**WDR6 tRNA (34-2'-O)-methyltransferase regulator WDR6, Bos taurus**

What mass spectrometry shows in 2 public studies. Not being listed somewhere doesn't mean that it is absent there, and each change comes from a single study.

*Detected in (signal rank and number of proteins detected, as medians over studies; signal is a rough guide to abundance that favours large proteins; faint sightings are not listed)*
MDBK cells  rank 1800 of 3100 (1 study)
MDBK cells (Bos taurus with Caprine alphaherpesvirus 1)  rank 1900 of 3100 (1 study)

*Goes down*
conventional differentiation medium vs undifferentiated myoblasts in myoblast medium, in primary bovine myoblast lines derived from skeletal muscle and expanded in culture: 1.5-fold (n=2)